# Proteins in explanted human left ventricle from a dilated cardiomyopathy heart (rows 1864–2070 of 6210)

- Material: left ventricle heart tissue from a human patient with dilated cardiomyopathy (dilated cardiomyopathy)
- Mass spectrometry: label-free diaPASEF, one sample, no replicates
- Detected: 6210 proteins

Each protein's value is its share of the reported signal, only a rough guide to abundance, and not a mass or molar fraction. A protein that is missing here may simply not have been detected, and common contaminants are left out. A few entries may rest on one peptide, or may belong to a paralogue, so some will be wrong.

| gene | protein | amount (ppm) |
| --- | --- | --- |
| KPNA1 | Importin subunit alpha-5 | 79 |
| RBP1 | Retinol-binding protein 1 | 79 |
| DUT | Deoxyuridine 5'-triphosphate nucleotidohydrolase, mitochondrial | 79 |
| ARPC1B | Actin-related protein 2/3 complex subunit 1B | 79 |
| ESYT2 | Extended synaptotagmin-2 | 79 |
| SUN2 | SUN domain-containing protein 2 | 79 |
| CISD3 | CDGSH iron-sulfur domain-containing protein 3, mitochondrial | 79 |
| EIF3I | Eukaryotic translation initiation factor 3 subunit I | 79 |
| CTSZ | Cathepsin Z | 79 |
| UBXN6 | UBX domain-containing protein 6 | 79 |
| ARL2 | ADP-ribosylation factor-like protein 2 | 79 |
| PEA15 | Astrocytic phosphoprotein PEA-15 | 79 |
| CHMP6 | Charged multivesicular body protein 6 | 79 |
| OSGEP | tRNA N6-adenosine threonylcarbamoyltransferase | 78 |
| EMC1 | ER membrane protein complex subunit 1 | 78 |
| CYGB | Cytoglobin | 78 |
| CD93 | Complement component C1q receptor | 78 |
| IMPA1 | Inositol monophosphatase 1 | 78 |
| STXBP1 | Syntaxin-binding protein 1 | 78 |
| MRRF | Ribosome-recycling factor, mitochondrial | 78 |
| ABCE1 | ATP-binding cassette sub-family E member 1 | 78 |
| LNPEP | Leucyl-cystinyl aminopeptidase | 78 |
| PSMD8 | 26S proteasome non-ATPase regulatory subunit 8 | 78 |
| BCKDHB | 2-oxoisovalerate dehydrogenase subunit beta, mitochondrial | 78 |
| ARMCX1 | Armadillo repeat-containing X-linked protein 1 | 78 |
| SNX18 | Sorting nexin-18 | 78 |
| RPS6KA3/RPS6KA2/RPS6KA1 | Ribosomal protein S6 kinase alpha-3 | 77 |
| ECPAS | Proteasome adapter and scaffold protein ECM29 | 77 |
| PON1 | Serum paraoxonase/arylesterase 1 | 77 |
| PEPD | Xaa-Pro dipeptidase | 77 |
| SNRPGP15/SNRPG | Putative small nuclear ribonucleoprotein G-like protein 15 | 77 |
| ARHGDIB | Rho GDP-dissociation inhibitor 2 | 77 |
| ARHGEF7/ARHGEF6 | Rho guanine nucleotide exchange factor 7 | 77 |
| RBMS2 | RNA-binding motif, single-stranded-interacting protein 2 | 77 |
| S100A8 | Protein S100-A8 | 77 |
| SNX6 | Sorting nexin-6 | 77 |
| MESD | LRP chaperone MESD | 77 |
| ATP6V0A1 | V-type proton ATPase 116 kDa subunit a 1 | 77 |
| MFAP4 | Microfibril-associated glycoprotein 4 | 77 |
| GK/GK2 | Glycerol kinase | 77 |
| RER1 | Protein RER1 | 77 |
| AZGP1 | Zinc-alpha-2-glycoprotein | 77 |
| APCS | Serum amyloid P-component | 77 |
| AKR1C3/AKR1C2 | Aldo-keto reductase family 1 member C3 | 77 |
| FLII | Protein flightless-1 homolog | 77 |
| NTMT1 | N-terminal Xaa-Pro-Lys N-methyltransferase 1 | 77 |
| COPG2/COPG1 | Coatomer subunit gamma-2 | 77 |
| SQOR | Sulfide:quinone oxidoreductase, mitochondrial | 76 |
| OGDHL | 2-oxoglutarate dehydrogenase-like, mitochondrial | 76 |
| DBNL | Drebrin-like protein | 76 |
| CASP3 | Caspase-3 | 76 |
| FBN2 | Fibrillin-2 | 76 |
| DGUOK | Deoxyguanosine kinase, mitochondrial | 76 |
| MIPEP | Mitochondrial intermediate peptidase | 76 |
| EPN1 | Epsin-1 | 76 |
| NDUFAF3 | NADH dehydrogenase [ubiquinone] 1 alpha subcomplex assembly factor 3 | 76 |
| EIF3E | Eukaryotic translation initiation factor 3 subunit E | 76 |
| HSPA12B | Heat shock 70 kDa protein 12B | 76 |
| HNRNPH2 | Heterogeneous nuclear ribonucleoprotein H2 | 76 |
| SEC11A | Signal peptidase complex catalytic subunit SEC11A | 76 |
| COA6 | Cytochrome c oxidase assembly factor 6 homolog | 75 |
| STX4 | Syntaxin-4 | 75 |
| SF3B1 | Splicing factor 3B subunit 1 | 75 |
| ASMTL | Probable bifunctional dTTP/UTP pyrophosphatase/methyltransferase protein | 75 |
| OPTN | Optineurin | 75 |
| HNRNPF | Heterogeneous nuclear ribonucleoprotein F | 75 |
| TMEM33 | Transmembrane protein 33 | 75 |
| ITGB5 | Integrin beta-5 | 75 |
| ATIC | Bifunctional purine biosynthesis protein ATIC | 75 |
| TARS2 | Threonine--tRNA ligase, mitochondrial | 75 |
| FAM210B | Protein FAM210B, mitochondrial | 75 |
| NDUFB1 | NADH dehydrogenase [ubiquinone] 1 beta subcomplex subunit 1 | 75 |
| HOMER1 | Homer protein homolog 1 | 75 |
| NFIA | Nuclear factor 1 A-type | 75 |
| GPT | Alanine aminotransferase 1 | 75 |
| SORT1 | Sortilin | 74 |
| COLGALT1 | Procollagen galactosyltransferase 1 | 74 |
| CLIC5 | Chloride intracellular channel protein 5 | 74 |
| OSBP | Oxysterol-binding protein 1 | 74 |
| SRSF7 | Serine/arginine-rich splicing factor 7 | 74 |
| MLF2 | Myeloid leukemia factor 2 | 74 |
| CRK | Adapter molecule crk | 74 |
| HACD1 | Very-long-chain (3R)-3-hydroxyacyl-CoA dehydratase 1 | 74 |
| NASP | Nuclear autoantigenic sperm protein | 74 |
| RDH14 | Retinol dehydrogenase 14 | 74 |
| LMCD1 | LIM and cysteine-rich domains protein 1 | 74 |
| SNRPE | Small nuclear ribonucleoprotein E | 74 |
| IGHV1-46 | Immunoglobulin heavy variable 1-46 | 74 |
| COA1 | Cytochrome c oxidase assembly factor 1 homolog | 74 |
| ATXN2L | Ataxin-2-like protein | 74 |
| STAT1 | Signal transducer and activator of transcription 1-alpha/beta | 74 |
| PELP1 | Proline-, glutamic acid- and leucine-rich protein 1 | 74 |
| MSRA | Mitochondrial peptide methionine sulfoxide reductase | 73 |
| NT5C3A | Cytosolic 5'-nucleotidase 3A | 73 |
| CCDC50 | Coiled-coil domain-containing protein 50 | 73 |
| CD99 | CD99 antigen | 73 |
| MRPL44 | Large ribosomal subunit protein mL44 | 73 |
| NHERF2 | Na(+)/H(+) exchange regulatory cofactor NHE-RF2 | 73 |
| SFXN4 | Sideroflexin-4 | 73 |
| ECHDC2 | Enoyl-CoA hydratase domain-containing protein 2, mitochondrial | 73 |
| GMPR/GMPR2 | GMP reductase 1 | 73 |
| SUN1 | SUN domain-containing protein 1 | 72 |
| GPAT3 | Glycerol-3-phosphate acyltransferase 3 | 72 |
| PKP4/CTNND2 | Plakophilin-4 | 72 |
| TIAL1 | Nucleolysin TIAR | 72 |
| MCTS1 | Malignant T-cell-amplified sequence 1 | 72 |
| LRRFIP2 | Leucine-rich repeat flightless-interacting protein 2 | 72 |
| VASP | Vasodilator-stimulated phosphoprotein | 72 |
| MYDGF | Myeloid-derived growth factor | 72 |
| MMRN2 | Multimerin-2 | 72 |
| APMAP | Adipocyte plasma membrane-associated protein | 72 |
| LANCL2 | LanC-like protein 2 | 72 |
| UBXN4 | UBX domain-containing protein 4 | 72 |
| PCOLCE | Procollagen C-endopeptidase enhancer 1 | 72 |
| LAMTOR1 | Ragulator complex protein LAMTOR1 | 72 |
| SULT1A1 | Sulfotransferase 1A1 | 72 |
| SARNP | SAP domain-containing ribonucleoprotein | 72 |
| MRPS18B | Small ribosomal subunit protein mS40 | 72 |
| NSDHL | Sterol-4-alpha-carboxylate 3-dehydrogenase, decarboxylating | 72 |
| WBP2 | WW domain-binding protein 2 | 72 |
| PHLDB1 | Pleckstrin homology-like domain family B member 1 | 72 |
| RPL36A/RPL36AL | Large ribosomal subunit protein eL42 | 72 |
| TAP2/ABCB10/ABCB8 | Antigen peptide transporter 2 | 72 |
| LTBP1 | Latent-transforming growth factor beta-binding protein 1 | 72 |
| LRP1 | Prolow-density lipoprotein receptor-related protein 1 | 72 |
| LACTB | Serine beta-lactamase-like protein LACTB, mitochondrial | 72 |
| ROCK2 | Rho-associated protein kinase 2 | 72 |
| UBE2K | Ubiquitin-conjugating enzyme E2 K | 72 |
| PCYT1A | Choline-phosphate cytidylyltransferase A | 71 |
| GSPT1 | Eukaryotic peptide chain release factor GTP-binding subunit ERF3A | 71 |
| NUDT2 | Bis(5'-nucleosyl)-tetraphosphatase [asymmetrical] | 71 |
| MRPS31 | Small ribosomal subunit protein mS31 | 71 |
| NIBAN2 | Protein Niban 2 | 71 |
| RHOT2 | Mitochondrial Rho GTPase 2 | 71 |
| FAM120A | Constitutive coactivator of PPAR-gamma-like protein 1 | 71 |
| BAG6 | Large proline-rich protein BAG6 | 71 |
| FAM98B | Protein FAM98B | 71 |
| PSMA1 | Proteasome subunit alpha type-1 | 71 |
| EFTUD2 | 116 kDa U5 small nuclear ribonucleoprotein component | 71 |
| ERMP1 | Endoplasmic reticulum metallopeptidase 1 | 71 |
| UQCC6 | Ubiquinol-cytochrome c reductase complex assembly factor 6 | 71 |
| ZYX | Zyxin | 71 |
| PTPMT1 | Phosphatidylglycerophosphatase and protein-tyrosine phosphatase 1 | 71 |
| GNA13 | Guanine nucleotide-binding protein subunit alpha-13 | 71 |
| CARS1 | Cysteine--tRNA ligase, cytoplasmic | 71 |
| EIF4E | Eukaryotic translation initiation factor 4E | 71 |
| ATP5PF | ATP synthase peripheral stalk subunit F6, mitochondrial | 71 |
| TARS3/TARS1 | Threonine--tRNA ligase 2, cytoplasmic | 71 |
| AEBP1 | Adipocyte enhancer-binding protein 1 | 71 |
| DTD1 | D-aminoacyl-tRNA deacylase 1 | 70 |
| MTFP1 | Mitochondrial fission process protein 1 | 70 |
| CERS6 | Ceramide synthase 6 | 70 |
| ADPRS | ADP-ribosylhydrolase ARH3 | 70 |
| CDH3 | Cadherin-3 | 70 |
| NUDT5 | ADP-sugar pyrophosphatase | 70 |
| GIMAP5 | GTPase IMAP family member 5 | 70 |
| CHMP2A | Charged multivesicular body protein 2a | 70 |
| TTC38 | Tetratricopeptide repeat protein 38 | 70 |
| RAB12 | Ras-related protein Rab-12 | 70 |
| TNC | Tenascin | 70 |
| TMCO1 | Calcium load-activated calcium channel | 70 |
| RAB6B | Ras-related protein Rab-6B | 70 |
| CAB39L | Calcium-binding protein 39-like | 70 |
| B3GLCT | Beta-1,3-glucosyltransferase | 70 |
| SPCS2 | Signal peptidase complex subunit 2 | 70 |
| CISD2 | CDGSH iron-sulfur domain-containing protein 2 | 69 |
| SNRPD1 | Small nuclear ribonucleoprotein Sm D1 | 69 |
| GALT | Galactose-1-phosphate uridylyltransferase | 69 |
| PRPF8 | Pre-mRNA-processing-splicing factor 8 | 69 |
| CDS2 | Phosphatidate cytidylyltransferase 2 | 69 |
| ELMOD2 | ELMO domain-containing protein 2 | 69 |
| EIF3D | Eukaryotic translation initiation factor 3 subunit D | 69 |
| PRKAG1/PRKAG2 | 5'-AMP-activated protein kinase subunit gamma-1 | 69 |
| MLST8 | Target of rapamycin complex subunit LST8 | 69 |
| PARP1 | Poly [ADP-ribose] polymerase 1 | 69 |
| LARS1 | Leucine--tRNA ligase, cytoplasmic | 69 |
| DDX6 | Probable ATP-dependent RNA helicase DDX6 | 69 |
| BORCS5 | BLOC-1-related complex subunit 5 | 69 |
| STRN3 | Striatin-3 | 69 |
| RABEP1 | Rab GTPase-binding effector protein 1 | 69 |
| THAP4 | Peroxynitrite isomerase THAP4 | 68 |
| CUL2 | Cullin-2 | 68 |
| CSPG4 | Chondroitin sulfate proteoglycan 4 | 68 |
| PBXIP1 | Pre-B-cell leukemia transcription factor-interacting protein 1 | 68 |
| IGHV3-74/IGHV3-23 | Immunoglobulin heavy variable 3-74 | 68 |
| NUCB1 | Nucleobindin-1 | 68 |
| SSR4 | Translocon-associated protein subunit delta | 68 |
| CSDE1 | Cold shock domain-containing protein E1 | 68 |
| TMEM201 | Transmembrane protein 201 | 68 |
| COPE | Coatomer subunit epsilon | 68 |
| RCN3 | Reticulocalbin-3 | 68 |
| VPS45 | Vacuolar protein sorting-associated protein 45 | 68 |
| LANCL1 | Glutathione S-transferase LANCL1 | 68 |
| PICALM | Phosphatidylinositol-binding clathrin assembly protein | 68 |
| BAK1 | Bcl-2 homologous antagonist/killer | 68 |
| RTCA | RNA 3'-terminal phosphate cyclase | 68 |
| SMARCA5/SMARCA1 | SWI/SNF-related matrix-associated actin-dependent regulator of chromatin subfamily A member 5 | 67 |
| GMFB | Glia maturation factor beta | 67 |
| GBP1 | Guanylate-binding protein 1 | 67 |
| NT5C2 | Cytosolic purine 5'-nucleotidase | 67 |
| STXBP3 | Syntaxin-binding protein 3 | 67 |
| EIF2B1 | Translation initiation factor eIF2B subunit alpha | 67 |
| PPP1R14B | Protein phosphatase 1 regulatory subunit 14B | 67 |
| CASP7 | Caspase-7 | 67 |
| ACSL4/ACSL3 | Long-chain-fatty-acid--CoA ligase 4 | 67 |
| CDK5RAP3 | CDK5 regulatory subunit-associated protein 3 | 67 |
| SND1 | Staphylococcal nuclease domain-containing protein 1 | 67 |